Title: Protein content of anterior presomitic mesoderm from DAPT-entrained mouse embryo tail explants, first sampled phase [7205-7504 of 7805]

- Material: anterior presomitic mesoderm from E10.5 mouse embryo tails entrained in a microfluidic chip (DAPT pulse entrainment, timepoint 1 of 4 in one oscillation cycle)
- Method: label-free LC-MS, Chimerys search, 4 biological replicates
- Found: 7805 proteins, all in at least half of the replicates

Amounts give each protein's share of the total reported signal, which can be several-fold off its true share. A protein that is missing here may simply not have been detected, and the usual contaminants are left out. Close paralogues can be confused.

rank	symbol	name	share (ppm)	found_in
7205	Mettl25	Methyltransferase-like protein 25	0.72	4/4
7206	Abhd13	Protein ABHD13	0.72	4/4
7207	Ankrd54	Ankyrin repeat domain-containing protein 54	0.72	3/4
7208	Zkscan8	Zinc finger protein with KRAB and SCAN domains 8	0.72	4/4
7209	Flcn	Folliculin	0.71	4/4
7210	Usp54	Ubiquitin carboxyl-terminal hydrolase 54	0.71	4/4
7211	Yipf4	Protein YIPF4	0.7	3/4
7212	Fgfr2	Fibroblast growth factor receptor	0.7	3/4
7213	Smdt1	Essential MCU regulator, mitochondrial	0.7	4/4
7214	Mroh1	Maestro heat-like repeat-containing protein family member 1	0.7	4/4
7215	Trappc9	Trafficking protein particle complex subunit 9	0.7	4/4
7216	Tceal8	Transcription elongation factor A protein-like 8	0.7	3/4
7217	Rap2a	Ras-related protein Rap-2a	0.7	4/4
7218	Tmcc1	Transmembrane and coiled-coil domains protein 1	0.7	4/4
7219	Cep41	Centrosomal protein of 41 kDa	0.69	4/4
7220	Pot1b	Protection of telomeres 1B	0.69	4/4
7221	Stx3	Syntaxin-3	0.69	4/4
7222	Tmem205	Transmembrane protein 205	0.69	3/4
7223	Col5a2	Collagen alpha-2(V) chain	0.69	4/4
7224	Fam234b	RIKEN cDNA 8430419L09	0.69	4/4
7225	Pcsk5	Proprotein convertase subtilisin/kexin type 5	0.68	4/4
7226	Rnf138	E3 ubiquitin-protein ligase RNF138	0.68	4/4
7227	Acd	Adrenocortical dysplasia	0.68	3/4
7228	Ahi1	Jouberin	0.68	4/4
7229	Gapd	Glyceraldehyde-3-phosphate-dehydrogenase	0.68	4/4
7230	Pof1b	Protein POF1B	0.68	3/4
7231	Sc5d	Lathosterol oxidase	0.68	3/4
7232	Tmem176b	Transmembrane protein 176B	0.68	3/4
7233	Mboat7	Membrane-bound acylglycerophosphatidylinositol O-acyltransferase MBOAT7	0.68	4/4
7234	Snca	Alpha-synuclein	0.68	3/4
7235	Cda	Cytidine deaminase	0.68	4/4
7236	Zfp970	OTTMUSG00000016588 protein	0.68	3/4
7237	Rps6ka6	Ribosomal protein S6 kinase	0.67	4/4
7238	Nptx2	Neuronal pentraxin-2	0.67	3/4
7239	Plxdc2	Plexin domain-containing protein 2	0.67	4/4
7240	Nudt16	U8 snoRNA-decapping enzyme	0.67	4/4
7241	Yipf6	Protein YIPF6	0.67	3/4
7242	Tube1	Tubulin epsilon chain	0.67	4/4
7243	Nexn	Nexilin	0.67	3/4
7244	F2r	Proteinase-activated receptor 1	0.67	3/4
7245	Cenatac	Centrosomal AT-AC splicing factor	0.67	4/4
7246	Bmpr1a	Bone morphogenetic protein receptor type-1A	0.66	4/4
7247	Cyfip2	Cytoplasmic FMR1-interacting protein 2	0.66	3/4
7248	Trpc4ap	MFLJ00177 protein	0.66	4/4
7249	Ino80c	INO80 complex subunit C	0.66	2/4
7250	Taf1a	Putative uncharacterized protein	0.66	4/4
7251	Nagpa	Putative uncharacterized protein	0.66	3/4
7252	Hivep1	Zinc finger protein 40	0.66	2/4
7253	Tinagl1	Tubulointerstitial nephritis antigen-like	0.66	4/4
7254	Epb42	Protein 4.2	0.66	4/4
7255	Gstt2	Glutathione S-transferase theta-2	0.66	4/4
7256	Mthfsl	5-formyltetrahydrofolate cyclo-ligase	0.66	4/4
7257	Chsy1	Chondroitin sulfate synthase 1	0.66	4/4
7258	Trit1	tRNA dimethylallyltransferase	0.66	4/4
7259	Fkbp1b	Peptidylprolyl isomerase	0.66	3/4
7260	Nxt2	Nxt2 protein	0.66	3/4
7261	Ptprm	Ptprm protein	0.65	3/4
7262	Dennd5a	DENN domain-containing protein 5A	0.65	3/4
7263	Nopchap1	NOP protein chaperone 1	0.65	3/4
7264	Gab2	Growth factor receptor bound protein 2-associated protein 2	0.65	3/4
7265	Rnaseh1	Ribonuclease H1	0.65	3/4
7266	Ggnbp2	Gametogenetin-binding protein 2	0.65	4/4
7267	Abhd5	1-acylglycerol-3-phosphate O-acyltransferase ABHD5	0.64	3/4
7268	Gm5124	EG331392 protein	0.64	3/4
7269	Helz2	Helicase with zinc finger domain 2	0.64	4/4
7270	S100pbp	S100P-binding protein	0.64	3/4
7271	Rrad	GTP-binding protein RAD	0.64	4/4
7272	Ube2q2	Ubiquitin-conjugating enzyme E2 Q2	0.64	4/4
7273	B4galt4	Beta-1,4-galactosyltransferase 4	0.64	4/4
7274	Cdk19	Cdc2l6 protein	0.63	4/4
7275	Mon1b	Vacuolar fusion protein MON1 homolog B	0.63	4/4
7276	Lzts1	Leucine zipper, putative tumor suppressor 1	0.63	2/4
7277	Plp2	Proteolipid protein 2	0.63	4/4
7278	Tbx3	T-box transcription factor TBX3	0.63	4/4
7279	Lca5	Lebercilin	0.63	4/4
7280	Arhgef25	DNA segment, Chr 10, ERATO Doi 610, expressed, isoform CRA_b	0.63	3/4
7281	Them4	Acyl-coenzyme A thioesterase THEM4	0.63	4/4
7282	Rpusd1	RNA pseudouridylate synthase domain-containing protein 1	0.63	3/4
7283	mKIAA0024	MKIAA0024 protein	0.63	3/4
7284	Wnk3	Serine/threonine-protein kinase WNK3	0.62	4/4
7285	Ap5m1	AP-5 complex subunit mu-1	0.62	3/4
7286	Haghl	Hydroxyacylglutathione hydrolase-like protein	0.62	4/4
7287	Kcnab3	Putative uncharacterized protein	0.62	4/4
7288	Tex264	Testis-expressed protein 264 homolog	0.61	3/4
7289	Sdsl	Serine dehydratase-like	0.61	2/4
7290	Pcdh18	Protocadherin 18	0.61	4/4
7291	Plxnd1	Plexin-D1	0.61	4/4
7292	Dph1	2-(3-amino-3-carboxypropyl)histidine synthase subunit 1	0.61	4/4
7293	Tceal3	Transcription elongation factor A protein-like 3	0.61	3/4
7294	Atxn7l2	Atxn7l2 protein	0.61	4/4
7295	Josd2	Josephin-2	0.61	4/4
7296	B4galnt4	N-acetyl-beta-glucosaminyl-glycoprotein 4-beta-N-acetylgalactosaminyltransferase 1	0.61	4/4
7297	Prune2	Protein prune homolog 2	0.61	4/4
7298	Cars2	Probable cysteine--tRNA ligase, mitochondrial	0.61	3/4
7299	2900026A02Rik	RIKEN cDNA 2900026A02 gene	0.61	3/4
7300	Rhbdd2	Rhomboid domain-containing protein 2	0.61	2/4
7301	Lysmd1	LysM, putative peptidoglycan-binding, domain containing 1	0.61	4/4
7302	Capn15	Calpain-15	0.6	3/4
7303	Sema5a	Semaphorin-5A	0.6	4/4
7304	Myo9a	Unconventional myosin-IXa	0.6	4/4
7305	Manba	Beta-mannosidase	0.6	3/4
7306	Zfta	Zinc finger translocation-associated protein	0.6	4/4
7307	Dpf3	Zinc finger protein DPF3	0.6	3/4
7308	Stard13	StAR-related lipid transfer protein 13	0.6	2/4
7309	Rad51c	DNA repair protein RAD51 homolog 3	0.6	4/4
7310	Cspg4	Chondroitin sulfate proteoglycan 4	0.59	3/4
7311	Cox7b	Cytochrome c oxidase subunit 7B, mitochondrial	0.59	4/4
7312	Shh	Sonic hedgehog protein	0.59	2/4
7313	Setd5	Histone-lysine N-methyltransferase SETD5	0.59	3/4
7314	Emilin3	EMILIN-3	0.59	4/4
7315	Cenpt	Centromere protein T	0.59	3/4
7316	Mrm1	rRNA methyltransferase 1, mitochondrial	0.59	4/4
7317	Pigw	Glucosaminyl-phosphatidylinositol-acyltransferase PIGW	0.59	3/4
7318	Mcph1	Microcephalin	0.59	3/4
7319	Cstpp1	Centriolar satellite-associated tubulin polyglutamylase complex regulator 1	0.59	3/4
7320	Znf507	Zinc finger protein 507	0.59	4/4
7321	Nudt7	Peroxisomal coenzyme A diphosphatase NUDT7	0.58	4/4
7322	Rab43	RIKEN cDNA 1810048P08, isoform CRA_c	0.58	3/4
7323	Prkd1	Serine/threonine-protein kinase D1	0.58	4/4
7324	Hcfc2	Host cell factor 2	0.58	4/4
7325	Zfp65	Zfp71-rs1 protein	0.58	4/4
7326	Cep85	Centrosomal protein of 85 kDa	0.58	3/4
7327	Kidins220	Kinase D-interacting substrate 220	0.58	3/4
7328	Atg14	Beclin 1-associated autophagy-related key regulator	0.58	4/4
7329	Wdtc1	WD and tetratricopeptide repeats protein 1	0.58	4/4
7330	Cep112	Centrosomal protein of 112 kDa	0.57	4/4
7331	Vav2	Guanine nucleotide exchange factor VAV2	0.57	4/4
7332	Fam120c	Family with sequence similarity 120, member C	0.57	4/4
7333	Smyd4	Protein-lysine N-methyltransferase SMYD4	0.57	4/4
7334	Actg2	Actg2 protein	0.57	2/4
7335	Fgfr1op2	FGFR1 oncogene partner 2 homolog	0.57	4/4
7336	Ccdc71l	Coiled-coil domain-containing 71-like	0.57	3/4
7337	Cd248	Endosialin	0.56	2/4
7338	B3gnt7	UDP-GlcNAc:betaGal beta-1,3-N-acetylglucosaminyltransferase 7	0.56	4/4
7339	Aen	Apoptosis-enhancing nuclease	0.56	4/4
7340	Mterf1a	Transcription termination factor 1a, mitochondrial	0.56	2/4
7341	Pdk2	[Pyruvate dehydrogenase (acetyl-transferring)] kinase isozyme 2, mitochondrial	0.56	4/4
7342	B4galt7	Putative uncharacterized protein	0.56	4/4
7343	Ralgapa2	Ral GTPase-activating protein subunit alpha-2	0.56	4/4
7344	Zbtb9	Zinc finger and BTB domain-containing protein 9	0.56	4/4
7345	Fez2	Fasciculation and elongation protein zeta-2	0.56	4/4
7346	Srd5a3	Polyprenal reductase	0.56	4/4
7347	Pdp1	[Pyruvate dehydrogenase [acetyl-transferring]]-phosphatase 1, mitochondrial	0.56	4/4
7348	Zfp746	Zinc finger protein 746	0.56	2/4
7349	Rhobtb3	Rho-related BTB domain-containing protein 3	0.56	3/4
7350	Fbxl14	F-box/LRR-repeat protein 14	0.56	3/4
7351	Bbs7	Bardet-Biedl syndrome 7 protein homolog	0.56	3/4
7352	Mtrf1	Putative uncharacterized protein	0.55	2/4
7353	Lats2	Serine/threonine-protein kinase LATS2	0.55	3/4
7354	Bora	Protein aurora borealis	0.55	4/4
7355	H2-K1	H-2 class I histocompatibility antigen, K-B alpha chain	0.55	3/4
7356	Gpn2	GPN-loop GTPase 2	0.55	3/4
7357	Cisd3	Cisd3 protein	0.55	3/4
7358	Inpp5a	Inositol polyphosphate-5-phosphatase A	0.55	3/4
7359	Def8	Differentially expressed in FDCP 8, isoform CRA_c	0.54	3/4
7360	Apba3	Amyloid-beta A4 precursor protein-binding family A member 3	0.54	4/4
7361	Enkd1	Enkurin domain-containing protein 1	0.54	3/4
7362	Map4k3	Mitogen-activated protein kinase kinase kinase kinase	0.54	4/4
7363	Pex39	Peroxisomal biogenesis factor 39	0.53	2/4
7364	Vps8	Vacuolar protein sorting-associated protein 8 homolog	0.53	4/4
7365	Mob3b	Putative uncharacterized protein	0.53	2/4
7366	Rest	RE1-silencing transcription factor	0.53	3/4
7367	Gstt3	Glutathione S-transferase theta-3	0.53	4/4
7368	Mkrn1	RING-type E3 ubiquitin transferase	0.53	3/4
7369	Hykk	Hydroxylysine kinase	0.53	4/4
7370	Zfyve27	Protrudin	0.53	4/4
7371	Atp1b2	Sodium/potassium-transporting ATPase subunit beta	0.53	4/4
7372	Zftraf1	Zinc finger TRAF-type-containing protein 1	0.53	2/4
7373	Pard6b	Partitioning defective 6 homolog beta	0.53	2/4
7374	Cby1	Protein chibby homolog 1	0.52	4/4
7375	Arhgef16	Rho guanine nucleotide exchange factor 16	0.52	4/4
7376	Letmd1	LETM1 domain-containing protein 1	0.52	3/4
7377	Tyro3	Tyrosine-protein kinase receptor TYRO3	0.52	3/4
7378	Ska1	SKA complex subunit 1	0.52	2/4
7379	Atrnl1	Attractin-like protein 1	0.52	3/4
7380	Dusp6	Dual specificity protein phosphatase	0.52	3/4
7381	Tjp3	Putative uncharacterized protein	0.52	3/4
7382	Nsg1	Neuronal vesicle trafficking-associated protein 1	0.52	2/4
7383	Camkk2	Calcium/calmodulin-dependent protein kinase kinase 2	0.52	3/4
7384	Tdrkh	Tdrkh protein	0.52	4/4
7385	Mettl23	Histone-arginine methyltransferase METTL23	0.52	3/4
7386	Swsap1	ATPase SWSAP1	0.52	4/4
7387	Platr25	C2H2-type domain-containing protein	0.51	4/4
7388	Hps6	BLOC-2 complex member HPS6	0.51	3/4
7389	Borcs5	BLOC-1-related complex subunit 5	0.51	4/4
7390	Fli1	Friend leukemia integration 1 transcription factor	0.51	3/4
7391	Snx8	Sorting nexin-8	0.51	4/4
7392	Zscan22	Zinc finger and SCAN domain containing 22	0.51	3/4
7393	Mt3	Metallothionein-3	0.51	4/4
7394	Dyrk1b	Dual specificity tyrosine-phosphorylation-regulated kinase 1B	0.51	4/4
7395	Ferry3	FERRY endosomal RAB5 effector complex subunit 3	0.51	3/4
7396	Znf12	Zinc finger protein 12	0.5	2/4
7397	Zfp407	MCG1556, isoform CRA_b	0.5	4/4
7398	Myo10	Unconventional myosin-X	0.5	4/4
7399	Klf12	Krueppel-like factor 12	0.5	2/4
7400	Ano8	Anoctamin	0.5	3/4
7401	Cdcp1	CUB domain-containing protein 1	0.5	4/4
7402	Arhgef28	Rho guanine nucleotide exchange factor 28	0.5	3/4
7403	Mnt	Max-binding protein MNT	0.5	2/4
7404	Tk2	Putative uncharacterized protein	0.5	4/4
7405	Plcxd3	Phosphatidylinositol-specific phospholipase C, X domain containing 3	0.5	4/4
7406	Cnnm4	Metal transporter CNNM4	0.5	3/4
7407	Stat2	Signal transducer and activator of transcription	0.5	4/4
7408	Armc7	Armadillo repeat-containing protein 7	0.5	3/4
7409	Slc1a3	Excitatory amino acid transporter 1	0.5	4/4
7410	Cdr2	Cerebellar degeneration-related protein 2	0.5	2/4
7411	Wdsub1	WD repeat, SAM and U-box domain-containing protein 1	0.49	2/4
7412	Mmrn1	Multimerin-1	0.49	4/4
7413	Net1	Neuroepithelial cell-transforming gene 1 protein	0.49	4/4
7414	Mettl21A	Protein N-lysine methyltransferase METTL21A	0.49	4/4
7415	Ube2j2	Ubiquitin-conjugating enzyme E2 J2	0.49	4/4
7416	Rab13	Ras-related protein Rab-13	0.49	4/4
7417	Clip3	CAP-Gly domain-containing linker protein 3	0.49	3/4
7418	Fam8a1	Family with sequence similarity 8, member A1	0.49	4/4
7419	Tapbpl	Tapasin-related protein	0.49	3/4
7420	Thap4	Peroxynitrite isomerase THAP4	0.49	3/4
7421	Ufsp1	Ufm1-specific protease 1	0.48	2/4
7422	St3gal6	Type 2 lactosamine alpha-2,3-sialyltransferase	0.48	4/4
7423	Axin1	Axin-1	0.48	3/4
7424	Esrp2	Epithelial splicing regulatory protein 2	0.48	2/4
7425	Afap1	Actin filament-associated protein 1	0.48	4/4
7426	Vstm2b	V-set and transmembrane domain-containing protein 2B	0.48	3/4
7427	Zc3h10	Zinc finger CCCH domain-containing protein 10	0.48	2/4
7428	Pot1	Protection of telomeres protein 1	0.48	3/4
7429	Tead3	Tead3 protein	0.47	4/4
7430	Cx3cl1	Fractalkine	0.47	3/4
7431	Foxo1	Forkhead box protein O1	0.47	3/4
7432	Galnt10	Polypeptide N-acetylgalactosaminyltransferase 10	0.47	3/4
7433	Pik3ap1	Phosphoinositide 3-kinase adapter protein 1	0.47	4/4
7434	Mtmr10	Myotubularin-related protein 10	0.47	4/4
7435	Tstd2	Thiosulfate sulfurtransferase/rhodanese-like domain-containing protein 2	0.47	3/4
7436	Cenpm	Centromere protein M	0.47	4/4
7437	Snapc3	snRNA-activating protein complex subunit 3	0.47	3/4
7438	Tce7	T-complex expressed 7	0.47	3/4
7439	Serf1	Small EDRK-rich factor 1	0.47	4/4
7440	Bclaf3	BCLAF1 and THRAP3 family member 3	0.47	3/4
7441	Zfp866	Zinc finger protein 866	0.47	4/4
7442	Diaph2	MDia3 isoform	0.46	3/4
7443	Kctd6	Potassium channel tetramerisation domain containing 6	0.46	4/4
7444	Eef2k	Eukaryotic elongation factor 2 kinase	0.46	4/4
7445	Q8K2W9	Uncharacterized protein C14orf93 homolog	0.46	3/4
7446	Sppl2b	Signal peptide peptidase-like 2B	0.46	4/4
7447	Bahd1	Bromo adjacent homology domain-containing 1 protein	0.46	4/4
7448	Thnsl2	Threonine synthase-like 2	0.46	4/4
7449	Trim11	E3 ubiquitin-protein ligase TRIM11	0.45	4/4
7450	Myo7a	Unconventional myosin-VIIa	0.45	3/4
7451	Mmadhc	Cobalamin trafficking protein CblD	0.45	4/4
7452	Etfrf1	Electron transfer flavoprotein regulatory factor 1	0.45	4/4
7453	Ap1s3	AP-1 complex subunit sigma-3	0.45	4/4
7454	Talpid3	Protein TALPID3	0.45	3/4
7455	Arhgef10l	Rho guanine nucleotide exchange factor 10-like protein	0.45	4/4
7456	Rpgrip1l	Protein fantom	0.45	3/4
7457	Nfkbia	NF-kappa-B inhibitor alpha	0.45	2/4
7458	Bcl2l14	Apoptosis facilitator Bcl-2-like protein 14	0.45	3/4
7459	Znf277	Zinc finger protein 277	0.45	4/4
7460	Bad	Bcl2-associated agonist of cell death	0.44	4/4
7461	Sidt2	SID1 transmembrane family member 2	0.44	4/4
7462	Abhd17b	Alpha/beta hydrolase domain-containing protein 17B	0.44	2/4
7463	Airim	AFG2-interacting ribosome maturation factor	0.44	3/4
7464	Clstn2	Calsyntenin-2	0.44	3/4
7465	Rnf149	E3 ubiquitin-protein ligase RNF149	0.44	4/4
7466	Ddhd1	Phospholipase DDHD1	0.44	2/4
7467	Ankrd27	Ankyrin repeat domain-containing protein 27	0.44	4/4
7468	Cep89	Centrosomal protein of 89 kDa	0.44	3/4
7469	Map6	Microtubule-associated protein 6	0.44	3/4
7470	Farp2	FERM, ARHGEF and pleckstrin domain-containing protein 2	0.44	4/4
7471	Q9D9H8	Mitochondrial protein C2orf69 homolog	0.44	3/4
7472	Dcun1d3	DCN1-like protein 3	0.44	4/4
7473	Fam234a	Protein FAM234A	0.43	4/4
7474	Psmb8	Proteasome subunit beta type	0.43	3/4
7475	Fmod	Fibromodulin	0.43	4/4
7476	Slc27a1	Long-chain fatty acid transport protein 1	0.43	4/4
7477	Fam171a2	Protein FAM171A2	0.43	4/4
7478	Epb41l1	Band 4.1-like protein 1	0.43	3/4
7479	Asb4	Ankyrin repeat and SOCS box protein 4	0.43	3/4
7480	Nrbf2	Nuclear receptor-binding factor 2	0.43	2/4
7481	Tm2d3	TM2 domain-containing protein 3	0.43	3/4
7482	Zfp933	Zinc finger protein 933	0.43	3/4
7483	Tmem176a	Transmembrane protein 176A	0.43	3/4
7484	Crip1	Cysteine-rich protein 1	0.43	3/4
7485	L3hypdh	Trans-L-3-hydroxyproline dehydratase	0.43	4/4
7486	Hyls1	Hydrolethalus syndrome protein 1 homolog	0.43	4/4
7487	Fzd10	Frizzled-10 like protein	0.42	2/4
7488	Hs3st3a1	Sulfotransferase	0.42	4/4
7489	Hoxb8	Homeo box B8	0.42	4/4
7490	Pwwp3b	PWWP domain-containing DNA repair factor 3B	0.42	2/4
7491	Cldnd1	Claudin domain-containing protein 1	0.42	3/4
7492	Zfp316	Zinc finger protein 316	0.42	2/4
7493	Rdh10	Retinol dehydrogenase 10	0.42	4/4
7494	Zbed4	Zinc finger BED domain-containing protein 4	0.42	2/4
7495	Tstd3	Thiosulfate sulfurtransferase/rhodanese-like domain-containing protein 3	0.42	3/4
7496	Casd1	N-acetylneuraminate (7)9-O-acetyltransferase	0.42	3/4
7497	Cep83	Centrosomal protein of 83 kDa	0.42	3/4
7498	Yae1d1	Essential protein Yae1 N-terminal domain-containing protein	0.41	4/4
7499	Sgk3	Putative uncharacterized protein	0.41	3/4
7500	Il17d	Interleukin 17D	0.41	3/4
7501	Rab27a	Putative uncharacterized protein	0.41	4/4
7502	B9d1	B9 domain-containing protein 1	0.41	3/4
7503	Szt2	KICSTOR complex protein SZT2	0.41	2/4
7504	Taf8	Transcription initiation factor TFIID subunit 8	0.41	2/4